Proteins near TurboID-tagged STAT1 in unstimulated human MRC-5/hTERT lung fibroblasts

STAT1 is a transcription factor. Type I interferon signalling phosphorylates it through JAK1 and TYK2, after which it joins STAT2 and IRF9 in the ISGF3 complex. Serum-starved, hTERT-immortalized human lung fibroblasts stably expressing STAT1 fused to the TurboID biotin ligase were pulsed with biotin for 15 min without interferon, and the biotinylated proteins were captured on streptavidin beads. Cells expressing TurboID-GFP served as the background control.

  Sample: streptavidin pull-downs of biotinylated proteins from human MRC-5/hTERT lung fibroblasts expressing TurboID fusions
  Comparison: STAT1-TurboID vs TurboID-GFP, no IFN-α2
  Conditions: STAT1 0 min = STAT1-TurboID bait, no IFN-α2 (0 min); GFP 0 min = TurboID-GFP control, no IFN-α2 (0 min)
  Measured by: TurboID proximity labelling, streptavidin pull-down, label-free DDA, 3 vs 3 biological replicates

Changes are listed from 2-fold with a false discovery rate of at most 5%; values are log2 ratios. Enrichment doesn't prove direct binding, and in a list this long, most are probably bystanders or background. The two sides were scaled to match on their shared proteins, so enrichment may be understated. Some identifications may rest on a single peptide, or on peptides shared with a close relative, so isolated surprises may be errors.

Of 1695 proteins compared, 193 were enriched.

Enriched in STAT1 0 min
Gene	Description	Log2 fold change	Replicates agreeing
STAT1	Signal transducer and activator of transcription 1-alpha/beta	+7.2	3/3
RAB5A	Ras-related protein Rab-5A	+4.8	3/3
NUDCD3	NudC domain-containing protein 3	+4.6	2/2
APC	Adenomatous polyposis coli protein	+4.0	2/2
MSMO1	Methylsterol monooxygenase 1	+3.9	2/2
FDXR	NADPH:adrenodoxin oxidoreductase, mitochondrial	+3.9	3/3
PELO	Protein pelota homolog	+3.7	3/3
CSNK1A1	Casein kinase I isoform alpha	+3.7	3/3
MRPL16	Large ribosomal subunit protein uL16m	+3.3	3/3
RAB18	Ras-related protein Rab-18	+3.2	3/3
DNAJC11	DnaJ homolog subfamily C member 11	+3.1	3/3
RPS12	Small ribosomal subunit protein eS12	+3.0	3/3
IGF2BP2	Insulin-like growth factor 2 mRNA-binding protein 2	+2.9	3/3
MAP2K1	Dual specificity mitogen-activated protein kinase kinase 1	+2.8	3/3
NSDHL	Sterol-4-alpha-carboxylate 3-dehydrogenase, decarboxylating	+2.7	3/3
HSPB1	Heat shock protein beta-1	+2.7	3/3
IGF2BP3	Insulin-like growth factor 2 mRNA-binding protein 3	+2.7	3/3
ERGIC1	Endoplasmic reticulum-Golgi intermediate compartment protein 1	+2.7	3/3
PIP4K2B	Phosphatidylinositol 5-phosphate 4-kinase type-2 beta	+2.6	3/3
HSD17B10	3-hydroxyacyl-CoA dehydrogenase type-2	+2.5	3/3
ELAVL1	ELAV-like protein 1	+2.5	3/3
TM9SF3	Transmembrane 9 superfamily member 3	+2.5	3/3
VDAC1	Non-selective voltage-gated ion channel VDAC1	+2.5	3/3
APOBEC3C	DNA dC->dU-editing enzyme APOBEC-3C	+2.4	3/3
RPS13	Small ribosomal subunit protein uS15	+2.4	3/3
SBDS	Ribosome maturation protein SBDS	+2.3	3/3
CMPK1	UMP-CMP kinase	+2.2	3/3
ATP6V0D1	V-type proton ATPase subunit d 1	+2.2	3/3
FKBP15	FK506-binding protein 15	+2.2	3/3
IDH2	Isocitrate dehydrogenase [NADP], mitochondrial	+2.2	3/3
PURA	Transcriptional activator protein Pur-alpha	+2.2	3/3
RPL22	Large ribosomal subunit protein eL22	+2.2	3/3
DECR1	2,4-dienoyl-CoA reductase [(3E)-enoyl-CoA-producing], mitochondrial	+2.1	3/3
TUBB	Tubulin beta chain	+2.1	3/3
STAU2	Double-stranded RNA-binding protein Staufen homolog 2	+2.0	3/3
RAB13	Ras-related protein Rab-13	+2.0	3/3
NAA10	N-alpha-acetyltransferase 10	+2.0	3/3
IGF2BP1	Insulin-like growth factor 2 mRNA-binding protein 1	+1.9	3/3
DPM1	Dolichol-phosphate mannosyltransferase subunit 1	+1.9	3/3
NOC2L	Nucleolar complex protein 2 homolog	+1.9	2/2
TUBG1	Tubulin gamma-1 chain	+1.9	3/3
RPL26	Large ribosomal subunit protein uL24	+1.9	3/3
RPL32	Large ribosomal subunit protein eL32	+1.9	3/3
RPL35A	Large ribosomal subunit protein eL33	+1.8	3/3
PFN2	Profilin-2	+1.8	3/3
STAT3	Signal transducer and activator of transcription 3	+1.8	3/3
RPS7	Small ribosomal subunit protein eS7	+1.8	3/3
RPL23	Large ribosomal subunit protein uL14	+1.8	3/3
PDCD6IP	Programmed cell death 6-interacting protein	+1.8	3/3
TECR	Very-long-chain enoyl-CoA reductase	+1.8	3/3
FARSB	Phenylalanine--tRNA ligase beta subunit	+1.8	3/3
RPL5	Large ribosomal subunit protein uL18	+1.8	3/3
UQCRC2	Cytochrome b-c1 complex subunit 2, mitochondrial	+1.8	3/3
CAPZA2	F-actin-capping protein subunit alpha-2	+1.8	3/3
NDUFA10	NADH dehydrogenase [ubiquinone] 1 alpha subcomplex subunit 10, mitochondrial	+1.8	3/3
ADRM1	Proteasomal ubiquitin receptor ADRM1	+1.8	3/3
RPL17	Large ribosomal subunit protein uL22	+1.8	3/3
TBL2	Transducin beta-like protein 2	+1.7	3/3
RPL27A	Large ribosomal subunit protein uL15	+1.7	3/3
KRTCAP2	Dolichyl-diphosphooligosaccharide--protein glycosyltransferase subunit KCP2	+1.7	2/2
CCT3	T-complex protein 1 subunit gamma	+1.7	3/3
ANXA5	Annexin A5	+1.7	3/3
RPL34	Large ribosomal subunit protein eL34	+1.7	3/3
RPL13	Large ribosomal subunit protein eL13	+1.7	3/3
DNAJC10	DnaJ homolog subfamily C member 10	+1.7	3/3
SRM	Spermidine synthase	+1.7	3/3
RAB3B	Ras-related protein Rab-3B	+1.7	3/3
SFXN1	Sideroflexin-1	+1.7	3/3
FDPS	Farnesyl pyrophosphate synthase	+1.7	3/3
ACOT9	Acyl-coenzyme A thioesterase 9, mitochondrial	+1.6	3/3
RPL10	Large ribosomal subunit protein uL16	+1.6	3/3
LMNA	Prelamin-A/C	+1.6	3/3
ALDH1B1	Aldehyde dehydrogenase X, mitochondrial	+1.6	3/3
RPL21	Large ribosomal subunit protein eL21	+1.6	3/3
PDHA1	Pyruvate dehydrogenase E1 component subunit alpha, somatic form, mitochondrial	+1.6	3/3
MAP2K3	Dual specificity mitogen-activated protein kinase kinase 3	+1.6	3/3
RPS4X	Small ribosomal subunit protein eS4, X isoform	+1.6	3/3
STAT2	Signal transducer and activator of transcription 2	+1.6	3/3
RPS16	Small ribosomal subunit protein uS9	+1.6	3/3
RPS3	Small ribosomal subunit protein uS3	+1.6	3/3
ATP5F1C	ATP synthase F(1) complex subunit gamma, mitochondrial	+1.6	3/3
FBL	rRNA 2'-O-methyltransferase fibrillarin	+1.5	3/3
SPCS2	Signal peptidase complex subunit 2	+1.5	3/3
RPL27	Large ribosomal subunit protein eL27	+1.5	3/3
VPS35	Vacuolar protein sorting-associated protein 35	+1.5	3/3
KIF13A	Kinesin-like protein KIF13A	+1.5	3/3
RAN	GTP-binding nuclear protein Ran	+1.5	3/3
CRYAB	Alpha-crystallin B chain	+1.5	3/3
RPS8	Small ribosomal subunit protein eS8	+1.5	3/3
CTSB	Cathepsin B	+1.5	3/3
RPS4Y1	Small ribosomal subunit protein eS4, Y isoform 1	+1.5	3/3
RPL18A	Large ribosomal subunit protein eL20	+1.5	3/3
RPL24	Large ribosomal subunit protein eL24	+1.5	3/3
SLC25A1	Tricarboxylate transport protein, mitochondrial	+1.5	3/3
DDOST	Dolichyl-diphosphooligosaccharide--protein glycosyltransferase 48 kDa subunit	+1.5	3/3
RPS20	Small ribosomal subunit protein uS10	+1.4	3/3
CLINT1	Clathrin interactor 1	+1.4	3/3
RPS24	Small ribosomal subunit protein eS24	+1.4	3/3
RPS11	Small ribosomal subunit protein uS17	+1.4	3/3
RPL23A	Large ribosomal subunit protein uL23	+1.4	3/3
SLC25A6	ADP/ATP translocase 3	+1.4	3/3
SFXN3	Sideroflexin-3	+1.4	3/3
RPL38	Large ribosomal subunit protein eL38	+1.4	3/3
BLVRA	Biliverdin reductase A	+1.4	3/3
RPS27L	Ribosomal protein eS27-like	+1.4	3/3
CFL1	Cofilin-1	+1.4	3/3
SLC25A13	Electrogenic aspartate/glutamate antiporter SLC25A13, mitochondrial	+1.4	3/3
RPL18	Large ribosomal subunit protein eL18	+1.3	3/3
RPL6	Large ribosomal subunit protein eL6	+1.3	3/3
RPS6	Small ribosomal subunit protein eS6	+1.3	3/3
HSPB6	Heat shock protein beta-6	+1.3	3/3
HADHB	Trifunctional enzyme subunit beta, mitochondrial	+1.3	3/3
PAPSS2	Bifunctional 3'-phosphoadenosine 5'-phosphosulfate synthase 2	+1.3	3/3
PARK7	Parkinson disease protein 7	+1.3	3/3
SLC25A5	ADP/ATP translocase 2	+1.3	3/3
RAB32	Ras-related protein Rab-32	+1.3	3/3
RPS3A	Small ribosomal subunit protein eS1	+1.3	3/3
PLOD1	Procollagen-lysine,2-oxoglutarate 5-dioxygenase 1	+1.3	3/3
MTHFD1	C-1-tetrahydrofolate synthase, cytoplasmic	+1.3	3/3
ATP5F1A	ATP synthase F(1) complex subunit alpha, mitochondrial	+1.3	3/3
RPL8	Large ribosomal subunit protein uL2	+1.3	3/3
RPS27	Small ribosomal subunit protein eS27	+1.3	3/3
RPL13A	Large ribosomal subunit protein uL13	+1.2	3/3
RPS9	Small ribosomal subunit protein uS4	+1.2	3/3
RPS15A	Small ribosomal subunit protein uS8	+1.2	3/3
HK1	Hexokinase-1	+1.2	3/3
HNRNPA0	Heterogeneous nuclear ribonucleoprotein A0	+1.2	3/3
AP3M1	AP-3 complex subunit mu-1	+1.2	3/3
SEC11A	Signal peptidase complex catalytic subunit SEC11A	+1.2	3/3
TUBB6	Tubulin beta-6 chain	+1.2	3/3
RPL28	Large ribosomal subunit protein eL28	+1.1	3/3
PRPS1	Ribose-phosphate pyrophosphokinase 1	+1.1	3/3
RPL3	Large ribosomal subunit protein uL3	+1.1	3/3
PKM	Pyruvate kinase PKM	+1.1	3/3
CCT4	T-complex protein 1 subunit delta	+1.1	3/3
RPS2	Small ribosomal subunit protein uS5	+1.1	3/3
RAB5C	Ras-related protein Rab-5C	+1.1	3/3
ARL1	ADP-ribosylation factor-like protein 1	+1.1	3/3
RPL11	Large ribosomal subunit protein uL5	+1.1	3/3
ATP5MG	ATP synthase F(0) complex subunit g, mitochondrial	+1.1	3/3
ETF1	Eukaryotic peptide chain release factor subunit 1	+1.0	3/3
TUBB3	Tubulin beta-3 chain	+1.0	3/3
VDAC2	Non-selective voltage-gated ion channel VDAC2	+1.0	3/3
ENO1	Alpha-enolase	+1.0	3/3
TUBB4B	Tubulin beta-4B chain	+1.0	3/3
CTSC	Dipeptidyl peptidase 1	+1.0	3/3
ARF4	ADP-ribosylation factor 4	+1.0	3/3
MT-CO2	Cytochrome c oxidase subunit 2	+1.0	3/3

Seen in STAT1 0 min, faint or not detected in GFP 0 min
Symbol	Description	Replicates detected
SYNE1	Nesprin-1	3/3
FAF2	FAS-associated factor 2	3/3
MOV10	Helicase MOV-10	3/3
GPX8	Probable glutathione peroxidase 8	3/3
APRT	Adenine phosphoribosyltransferase	3/3
SUCLG1	Succinate--CoA ligase [ADP/GDP-forming] subunit alpha, mitochondrial	3/3
RAB5B	Ras-related protein Rab-5B	3/3
RHOG	Rho-related GTP-binding protein RhoG	3/3
ACP1	Low molecular weight phosphotyrosine protein phosphatase	3/3
STOML2	Stomatin-like protein 2, mitochondrial	3/3
NQO1	NAD(P)H dehydrogenase [quinone] 1	3/3
C6orf120	UPF0669 protein C6orf120	3/3
SLC25A24	Mitochondrial adenyl nucleotide antiporter SLC25A24	3/3
UBLCP1	Ubiquitin-like domain-containing CTD phosphatase 1	3/3
DYNLRB1	Dynein light chain roadblock-type 1	3/3
RBFOX2	RNA binding protein fox-1 homolog 2	3/3
HNRNPLL	Heterogeneous nuclear ribonucleoprotein L-like	3/3
TCF25	Ribosome quality control complex subunit TCF25	3/3
UBE2L6	Ubiquitin/ISG15-conjugating enzyme E2 L6	3/3
GBP1	Guanylate-binding protein 1	3/3
EIF4A2	Eukaryotic initiation factor 4A-II	3/3
MYD88	Myeloid differentiation primary response protein MyD88	3/3
TAMM41	Phosphatidate cytidylyltransferase, mitochondrial	3/3
SLC25A22	Mitochondrial glutamate carrier 1	3/3
TOMM40	Mitochondrial import receptor subunit TOM40 homolog	3/3
TOR1A	Torsin-1A	3/3
TMEM126A	Transmembrane protein 126A	3/3
CSNK1E	Casein kinase I isoform epsilon	3/3
NUDT4	Diphosphoinositol polyphosphate phosphohydrolase 2	3/3
EMC3	ER membrane protein complex subunit 3	3/3
CDK4	Cyclin-dependent kinase 4	3/3
RPS15	Small ribosomal subunit protein uS19	3/3
RPP30	Ribonuclease P protein subunit p30	3/3
DNAJB2	DnaJ homolog subfamily B member 2	3/3
UBE2V1	Ubiquitin-conjugating enzyme E2 variant 1	3/3
ANKS1A	Ankyrin repeat and SAM domain-containing protein 1A	3/3
ATP5MF	ATP synthase F(0) complex subunit f, mitochondrial	3/3
IDH3B	Isocitrate dehydrogenase [NAD] subunit beta, mitochondrial	3/3
RAB6A	Ras-related protein Rab-6A	3/3
SLC25A10	Mitochondrial dicarboxylate carrier	3/3
PGK1	Phosphoglycerate kinase 1	3/3
NAE1	NEDD8-activating enzyme E1 regulatory subunit	3/3
NMD3	60S ribosomal export protein NMD3	3/3
DYNLT1	Dynein light chain Tctex-type 1	3/3
CORO2B	Coronin-2B	3/3

Besides the bait itself, the list includes Rab GTPases (RAB5A, RAB5B, RAB18), sterol-synthesis enzymes (MSMO1, NSDHL), ribosomal proteins and several mitochondrial proteins. At rest STAT1 is largely cytoplasmic, whereas free GFP spreads through the whole cell, so some of the abundant cytoplasmic and organelle proteins may be enriched by location rather than by a specific association.